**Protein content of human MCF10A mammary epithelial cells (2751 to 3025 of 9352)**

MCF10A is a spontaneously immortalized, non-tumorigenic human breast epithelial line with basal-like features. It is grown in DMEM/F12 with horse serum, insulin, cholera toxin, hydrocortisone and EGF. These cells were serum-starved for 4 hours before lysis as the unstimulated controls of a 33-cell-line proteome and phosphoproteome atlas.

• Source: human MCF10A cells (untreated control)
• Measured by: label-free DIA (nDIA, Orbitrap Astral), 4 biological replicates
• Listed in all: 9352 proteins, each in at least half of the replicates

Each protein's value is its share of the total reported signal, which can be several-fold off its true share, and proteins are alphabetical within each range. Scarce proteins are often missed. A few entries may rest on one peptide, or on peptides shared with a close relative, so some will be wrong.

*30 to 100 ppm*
• Peroxisomal acyl-coenzyme A oxidase 1 (ACOX1) [Q15067]
• Disintegrin and metalloproteinase domain-containing protein 10 (ADAM10) [O14672]
• Anterior gradient protein 2 homolog (AGR2) [O95994]
• Delta-1-pyrroline-5-carboxylate dehydrogenase, mitochondrial (ALDH4A1) [P30038]
• Dolichyl pyrophosphate Man9GlcNAc2 alpha-1,3-glucosyltransferase (ALG6) [Q9Y672]
• Dolichyl pyrophosphate Glc1Man9GlcNAc2 alpha-1,3-glucosyltransferase (ALG8) [Q9BVK2]
• Rabankyrin-5 (ANKFY1) [Q9P2R3]
• Ankyrin repeat and KH domain-containing protein 1 (ANKHD1) [Q8IWZ3]
• Anoctamin-10 (ANO10) [Q9NW15]
• DCC-interacting protein 13-alpha (APPL1) [Q9UKG1]
• Plasma membrane calcium-transporting ATPase 2 (ATP2B2) [Q01814]
• BRISC and BRCA1-A complex member 2 (BABAM2) [Q9NXR7]
• D-beta-hydroxybutyrate dehydrogenase, mitochondrial (BDH1) [Q02338]
• Protein bicaudal D homolog 2 (BICD2) [Q8TD16]
• UPF0696 protein C11orf68 (C11orf68) [Q9H3H3]
• Adenylyl cyclase-associated protein 2 (CAP2) [P40123]
• Caspase-8 (CASP8) [Q14790]
• Caveolin-2 (CAV2) [P51636]
• Core-binding factor subunit beta (CBFB) [Q13951]
• Coiled-coil domain-containing protein 50 (CCDC50) [Q8IVM0]
• Coiled-coil domain-containing protein 93 (CCDC93) [Q567U6]
• Copper chaperone for superoxide dismutase (CCS) [O14618]
• CD2 antigen cytoplasmic tail-binding protein 2 (CD2BP2) [O95400]
• Membrane cofactor protein (CD46) [P15529]
• CD81 antigen (CD81) [P60033]
• Cell division cycle protein 23 homolog (CDC23) [Q9UJX2]
• Cdc42 effector protein 4 (CDC42EP4) [Q9H3Q1]
• CDK5 regulatory subunit-associated protein 3 (CDK5RAP3) [Q96JB5]
• Centrosomal protein of 170 kDa (CEP170) [Q5SW79]
• Putative inactive carboxylesterase 4 (CES1P1) [Q9UKY3]
• Cofilin-2 (CFL2) [Q9Y281]
• Probable cytosolic iron-sulfur protein assembly protein CIAO1 (CIAO1) [O76071]
• COX assembly mitochondrial protein 2 homolog (CMC2) [Q9NRP2]
• CCR4-NOT transcription complex subunit 10 (CNOT10) [Q9H9A5]
• CCR4-NOT transcription complex subunit 3 (CNOT3) [O75175]
• CCR4-NOT transcription complex subunit 7 (CNOT7) [Q9UIV1]
• Cytochrome c oxidase assembly factor 3 homolog, mitochondrial (COA3) [Q9Y2R0]
• COMM domain-containing protein 10 (COMMD10) [Q9Y6G5]
• COP9 signalosome complex subunit 7b (COPS7B) [Q9H9Q2]
• Cytochrome c oxidase copper chaperone (COX17) [Q14061]
• Cysteine-rich protein 1 (CRIP1) [P50238]
• Cartilage-associated protein (CRTAP) [O75718]
• Pro-cathepsin H (CTSH) [P09668]
• Pre-mRNA-splicing factor CWC22 homolog (CWC22) [Q9HCG8]
• CWF19-like protein 1 (CWF19L1) [Q69YN2]
• Dynactin subunit 4 (DCTN4) [Q9UJW0]
• Dynactin subunit 5 (DCTN5) [Q9BTE1]
• Diacylglycerol kinase alpha (DGKA) [P23743]
• Dehydrogenase/reductase SDR family member 1 (DHRS1) [Q96LJ7]
• Short-chain dehydrogenase/reductase 3 (DHRS3) [O75911]
• ATP-dependent RNA helicase DHX29 (DHX29) [Q7Z478]
• ATP-dependent DNA/RNA helicase DHX36 (DHX36) [Q9H2U1]
• Dimethyladenosine transferase (DIMT1) [Q9UNQ2]
• Deoxynucleotidyltransferase terminal-interacting protein 2 (DNTTIP2) [Q5QJE6]
• Dedicator of cytokinesis protein 5 (DOCK5) [Q9H7D0]
• Dynein light chain Tctex-type 1 (DYNLT1) [P63172]
• Etoposide-induced protein 2.4 homolog (EI24) [O14681]
• EARP and GARP complex-interacting protein 1 (EIPR1) [Q53HC9]
• ELMO domain-containing protein 2 (ELMOD2) [Q8IZ81]
• Elongator complex protein 2 (ELP2) [Q6IA86]
• Transcription and mRNA export factor ENY2 (ENY2) [Q9NPA8]
• Endoplasmic reticulum-Golgi intermediate compartment protein 3 (ERGIC3) [Q9Y282]
• Exocyst complex component 6B (EXOC6B) [Q9Y2D4]
• Oxaloacetate tautomerase FAHD2A, mitochondrial (FAHD2A) [Q96GK7]
• Protein FAM50A (FAM50A) [Q14320]
• Protein FAM91A1 (FAM91A1) [Q658Y4]
• F-box/LRR-repeat protein 18 (FBXL18) [Q96ME1]
• Ferrochelatase, mitochondrial (FECH) [P22830]
• FHF complex subunit HOOK interacting protein 2A (FHIP2A) [Q5W0V3]
• FH1/FH2 domain-containing protein 1 (FHOD1) [Q9Y613]
• FK506-binding protein 15 (FKBP15) [Q5T1M5]
• Peptidyl-prolyl cis-trans isomerase FKBP8 (FKBP8) [Q14318]
• Formin-like protein 2 (FMNL2) [Q96PY5]
• Fibronectin (FN1) [P02751]
• Protein farnesyltransferase subunit beta (FNTB) [P49356]
• Galactokinase (GALK1) [P51570]
• Polypeptide N-acetylgalactosaminyltransferase 1 (GALNT1) [Q10472]
• Golgi-specific brefeldin A-resistance guanine nucleotide exchange factor 1 (GBF1) [Q92538]
• Guanylate-binding protein 1 (GBP1) [P32455]
• Glutaredoxin-1 (GLRX) [P35754]
• Nucleolar GTP-binding protein 2 (GNL2) [Q13823]
• Glycogen synthase kinase-3 beta (GSK3B) [P49841]
• GSK3B-interacting protein (GSKIP) [Q9P0R6]
• GTP-binding protein 10 (GTPBP10) [A4D1E9]
• Tyrosine-protein kinase HCK (HCK) [P08631]
• E3 ubiquitin-protein ligase HECTD1 (HECTD1) [Q9ULT8]
• Probable E3 ubiquitin-protein ligase HECTD4 (HECTD4) [Q9Y4D8]
• High mobility group protein HMGI-C (HMGA2) [P52926]
• Protein HTATIP2 (HTATIP2) [Q9BUP3]
• DNA-binding protein inhibitor ID-1 (ID1) [P41134]
• Interferon-induced protein with tetratricopeptide repeats 5 (IFIT5) [Q13325]
• Interleukin-1 receptor antagonist protein (IL1RN) [P18510]
• Integrin-linked kinase-associated serine/threonine phosphatase 2C (ILKAP) [Q9H0C8]
• Interleukin-1 receptor-associated kinase 4 (IRAK4) [Q9NWZ3]
• Integrin alpha-1 (ITGA1) [P56199]
• Protein IWS1 homolog (IWS1) [Q96ST2]
• BTB/POZ domain-containing protein KCTD12 (KCTD12) [Q96CX2]
• ER lumen protein-retaining receptor 1 (KDELR1) [P24390]
• Alpha-ketoglutarate dehydrogenase component 4 (KGD4) [P82909]
• Importin subunit alpha-3 (KPNA4) [O00629]
• Keratin, type I cytoskeletal 16 (KRT16) [P08779]
• Keratin, type II cytoskeletal 73 (KRT73) [Q86Y46]
• Serine beta-lactamase-like protein LACTB, mitochondrial (LACTB) [P83111]
• Laminin subunit alpha-3 (LAMA3) [Q16787]
• Laminin subunit beta-3 (LAMB3) [Q13751]
• Ragulator complex protein LAMTOR2 (LAMTOR2) [Q9Y2Q5]
• LIM domain only protein 7 (LMO7) [Q8WWI1]
• Lysophospholipid acyltransferase 5 (LPCAT3) [Q6P1A2]
• Protein LSM14 homolog A (LSM14A) [Q8ND56]
• U6 snRNA-associated Sm-like protein LSm7 (LSM7) [Q9UK45]
• Melanoma-associated antigen D2 (MAGED2) [Q9UNF1]
• Microtubule-associated protein 1S (MAP1S) [Q66K74]
• Methyl-CpG-binding domain protein 2 (MBD2) [Q9UBB5]
• Mini-chromosome maintenance complex-binding protein (MCMBP) [Q9BTE3]
• MTOR-associated protein MEAK7 (MEAK7) [Q6P9B6]
• Methyl-CpG-binding protein 2 (MECP2) [P51608]
• Mitochondrial genome maintenance exonuclease 1 (MGME1) [Q9BQP7]
• Malonyl-CoA decarboxylase, mitochondrial (MLYCD) [O95822]
• Multiple myeloma tumor-associated protein 2 (MMTAG2) [Q9BU76]
• Mitochondrial pyruvate carrier 2 (MPC2) [O95563]
• Mannose-6-phosphate isomerase (MPI) [P34949]
• Large ribosomal subunit protein uL10m (MRPL10) [Q7Z7H8]
• Large ribosomal subunit protein bL27m (MRPL27) [Q9P0M9]
• Large ribosomal subunit protein mL44 (MRPL44) [Q9H9J2]
• Large ribosomal subunit protein mL53 (MRPL53) [Q96EL3]
• Small ribosomal subunit protein uS12m (MRPS12) [O15235]
• Small ribosomal subunit protein mS40 (MRPS18B) [Q9Y676]
• NADH-ubiquinone oxidoreductase chain 5 (MT-ND5) [P03915]
• Metaxin-1 (MTX1) [Q13505]
• Metaxin-2 (MTX2) [O75431]
• Unconventional myosin-Id (MYO1D) [O94832]
• Neurochondrin (NCDN) [Q9UBB6]
• NADH dehydrogenase [ubiquinone] 1 alpha subcomplex subunit 3 (NDUFA3) [O95167]
• NADH dehydrogenase [ubiquinone] 1 beta subcomplex subunit 8, mitochondrial (NDUFB8) [O95169]
• Nuclear factor 1 A-type (NFIA) [Q12857]
• Nuclear factor NF-kappa-B p105 subunit (NFKB1) [P19838]
• 60S ribosomal export protein NMD3 (NMD3) [Q96D46]
• Nucleolar complex protein 3 homolog (NOC3L) [Q8WTT2]
• Nucleolar protein 3 (NOL3) [O60936]
• Nitric oxide synthase-interacting protein (NOSIP) [Q9Y314]
• Cytosolic Fe-S cluster assembly factor NUBP2 (NUBP2) [Q9Y5Y2]
• Protein numb homolog (NUMB) [P49757]
• Nucleoporin NUP188 (NUP188) [Q5SRE5]
• Nuclear pore membrane glycoprotein 210 (NUP210) [Q8TEM1]
• Nucleoporin Nup43 (NUP43) [Q8NFH3]
• Nucleoporin p54 (NUP54) [Q7Z3B4]
• Protein O-GlcNAcase (OGA) [O60502]
• Oligosaccharyltransferase complex subunit OSTC (OSTC) [Q9NRP0]
• Proteasomal ATPase-associated factor 1 (PAAF1) [Q9BRP4]
• RNA polymerase II-associated factor 1 homolog (PAF1) [Q8N7H5]
• Protein PALS2 (PALS2) [Q9NZW5]
• Protein PAXX (PAXX) [Q9BUH6]
• PCI domain-containing protein 2 (PCID2) [Q5JVF3]
• Ethanolamine-phosphate cytidylyltransferase (PCYT2) [Q99447]
• Pyridoxal-dependent decarboxylase domain-containing protein 1 (PDXDC1) [Q6P996]
• PHD finger protein 6 (PHF6) [Q8IWS0]
• PITH domain-containing protein 1 (PITHD1) [Q9GZP4]
• Putative phospholipase B-like 2 (PLBD2) [Q8NHP8]
• Plastin-1 (PLS1) [Q14651]
• Plexin-B2 (PLXNB2) [O15031]
• GDP-fucose protein O-fucosyltransferase 1 (POFUT1) [Q9H488]
• DNA-directed RNA polymerase I subunit RPA49 (POLR1E) [Q9GZS1]
• DNA-directed RNA polymerase II subunit RPB1 (POLR2A) [P24928]
• DNA-directed RNA polymerase II subunit RPB3 (POLR2C) [P19387]
• DNA-directed RNA polymerase II subunit RPB7 (POLR2G) [P62487]
• Suppressor of SWI4 1 homolog (PPAN) [Q9NQ55]
• Peptidyl-prolyl cis-trans isomerase-like 4 (PPIL4) [Q8WUA2]
• Nuclear inhibitor of protein phosphatase 1 (PPP1R8) [Q12972]
• Serine/threonine-protein phosphatase 2A 56 kDa regulatory subunit delta isoform (PPP2R5D) [Q14738]
• Serine/threonine-protein phosphatase 4 regulatory subunit 3A (PPP4R3A) [Q6IN85]
• Serine/threonine-protein phosphatase 6 regulatory subunit 3 (PPP6R3) [Q5H9R7]
• cAMP-dependent protein kinase catalytic subunit alpha (PRKACA) [P17612]
• Serine/threonine-protein kinase PRP4 homolog (PRP4K) [Q13523]
• Prostasin (PRSS8) [Q16651]
• 26S proteasome non-ATPase regulatory subunit 10 (PSMD10) [O75832]
• Proteasome activator complex subunit 4 (PSME4) [Q14997]
• Proteasome assembly chaperone 2 (PSMG2) [Q969U7]
• Tyrosine-protein phosphatase non-receptor type 23 (PTPN23) [Q9H3S7]
• Pumilio homolog 3 (PUM3) [Q15397]
• Transcriptional regulator protein Pur-beta (PURB) [Q96QR8]
• Transcriptional regulator QRICH1 (QRICH1) [Q2TAL8]
• Ras-related protein Rab-22A (RAB22A) [Q9UL26]
• Ras-related protein Rab-34 (RAB34) [Q9BZG1]
• Ankycorbin (RAI14) [Q9P0K7]
• Probable arginine--tRNA ligase, mitochondrial (RARS2) [Q5T160]
• RNA-binding motif, single-stranded-interacting protein 1 (RBMS1) [P29558]
• REST corepressor 1 (RCOR1) [Q9UKL0]
• Retinol dehydrogenase 14 (RDH14) [Q9HBH5]
• RalBP1-associated Eps domain-containing protein 1 (REPS1) [Q96D71]
• Protein RER1 (RER1) [O15258]
• Man(5)GlcNAc(2)-PP-dolichol translocation protein RFT1 (RFT1) [Q96AA3]
• Mitochondrial Rho GTPase 1 (RHOT1) [Q8IXI2]
• Regulator of microtubule dynamics protein 3 (RMDN3) [Q96TC7]
• E3 ubiquitin-protein ligase RNF213 (RNF213) [Q63HN8]
• mRNA cap guanine-N(7) methyltransferase (RNMT) [O43148]
• Protein XRP2 (RP2) [O75695]
• Ribonuclease P protein subunit p30 (RPP30) [P78346]
• Regulation of nuclear pre-mRNA domain-containing protein 2 (RPRD2) [Q5VT52]
• Ribosomal protein S6 kinase alpha-1 (RPS6KA1) [Q15418]
• Ras-related GTP-binding protein B (RRAGB) [Q5VZM2]
• Ribonucleoside-diphosphate reductase subunit M2 B (RRM2B) [Q7LG56]
• Sterile alpha motif domain-containing protein 9 (SAMD9) [Q5K651]
• Serine--tRNA ligase, mitochondrial (SARS2) [Q9NP81]
• U4/U6.U5 tri-snRNP-associated protein 1 (SART1) [O43290]
• Sciellin (SCEL) [O95171]
• Short coiled-coil protein (SCOC) [Q9UIL1]
• Secernin-1 (SCRN1) [Q12765]
• Protein transport protein Sec24A (SEC24A) [O95486]
• Serpin B3 (SERPINB3) [P29508]
• Shootin-1 (SHTN1) [A0MZ66]
• Superkiller complex protein 3 (SKIC3) [Q6PGP7]
• Mitochondrial carnitine/acylcarnitine carrier protein (SLC25A20) [O43772]
• Zinc transporter 7 (SLC30A7) [Q8NEW0]
• Zinc transporter ZIP10 (SLC39A10) [Q9ULF5]
• Sphingomyelin phosphodiesterase 4 (SMPD4) [Q9NXE4]
• Alpha-synuclein (SNCA) [P37840]
• Sorting nexin-4 (SNX4) [O95219]
• Serine palmitoyltransferase 1 (SPTLC1) [O15269]
• Cohesin subunit SA-2 (STAG2) [Q8N3U4]
• Serine/threonine-protein kinase 10 (STK10) [O94804]
• Serine/threonine-protein kinase 25 (STK25) [O00506]
• Striatin-3 (STRN3) [Q13033]
• SUN domain-containing protein 2 (SUN2) [Q9UH99]
• Transcription elongation factor SPT5 (SUPT5H) [O00267]
• Switch-associated protein 70 (SWAP70) [Q9UH65]
• Synapse-associated protein 1 (SYAP1) [Q96A49]
• Synaptojanin-2-binding protein (SYNJ2BP) [P57105]
• Transgelin (TAGLN) [Q01995]
• Serine/threonine-protein kinase TAO3 (TAOK3) [Q9H2K8]
• Deoxyribonuclease TATDN1 (TATDN1) [Q6P1N9]
• TBC1 domain family member 9B (TBC1D9B) [Q66K14]
• Serine/threonine-protein kinase TBK1 (TBK1) [Q9UHD2]
• Transducin beta-like protein 2 (TBL2) [Q9Y4P3]
• Testis-expressed protein 264 (TEX264) [Q9Y6I9]
• THO complex subunit 1 (THOC1) [Q96FV9]
• THO complex subunit 6 (THOC6) [Q86W42]
• Thymocyte nuclear protein 1 (THYN1) [Q9P016]
• Mitochondrial import inner membrane translocase subunit Tim21 (TIMM21) [Q9BVV7]
• Triokinase/FMN cyclase (TKFC) [Q3LXA3]
• Transmembrane emp24 domain-containing protein 4 (TMED4) [Q7Z7H5]
• Transmembrane protein 14C (TMEM14C) [Q9P0S9]
• Putative divalent cation/proton antiporter TMEM165 (TMEM165) [Q9HC07]
• Cell cycle control protein 50A (TMEM30A) [Q9NV96]
• Transmembrane protein 65 (TMEM65) [Q6PI78]
• Protein O-mannosyl-transferase TMTC3 (TMTC3) [Q6ZXV5]
• Tensin-3 (TNS3) [Q68CZ2]
• TOM1-like protein 1 (TOM1L1) [O75674]
• TP53-binding protein 1 (TP53BP1) [Q12888]
• Translocating chain-associated membrane protein 1 (TRAM1) [Q15629]
• E3 ubiquitin-protein ligase TRIM21 (TRIM21) [P19474]
• tRNA-splicing endonuclease subunit Sen34 (TSEN34) [Q9BSV6]
• Pre-rRNA-processing protein TSR1 homolog (TSR1) [Q2NL82]
• Thiosulfate:glutathione sulfurtransferase (TSTD1) [Q8NFU3]
• Gamma-tubulin complex component 3 (TUBGCP3) [Q96CW5]
• Gamma-taxilin (TXLNG) [Q9NUQ3]
• Thioredoxin, mitochondrial (TXN2) [Q99757]
• Ubiquitin-like modifier-activating enzyme 5 (UBA5) [Q9GZZ9]
• Ubiquitin-conjugating enzyme E2 A (UBE2A) [P49459]
• Ubiquitin-like protein 4A (UBL4A) [P11441]
• UBX domain-containing protein 4 (UBXN4) [Q92575]
• Ubiquinol-cytochrome c reductase complex assembly factor 1 (UQCC1) [Q9NVA1]
• Ubiquinol-cytochrome c reductase complex assembly factor 5 (UQCC5) [Q8WVI0]
• Probable U3 small nucleolar RNA-associated protein 11 (UTP11) [Q9Y3A2]
• U3 small nucleolar RNA-associated protein 25 homolog (UTP25) [Q68CQ4]
• Something about silencing protein 10 (UTP3) [Q9NQZ2]
• U3 small nucleolar RNA-associated protein 4 homolog (UTP4) [Q969X6]
• Utrophin (UTRN) [P46939]
• Protein VAC14 homolog (VAC14) [Q08AM6]
• Actin nucleation-promoting factor WASL (WASL) [O00401]
• pre-mRNA 3' end processing protein WDR33 (WDR33) [Q9C0J8]
• WD repeat-containing protein 75 (WDR75) [Q8IWA0]
• WD repeat-containing protein 97 (WDR97) [A6NE52]
• Zinc finger RNA-binding protein (ZFR) [Q96KR1]
• MYND-type zinc finger-containing chromatin reader ZMYND8 (ZMYND8) [Q9ULU4]
• Zinc finger Ran-binding domain-containing protein 2 (ZRANB2) [O95218]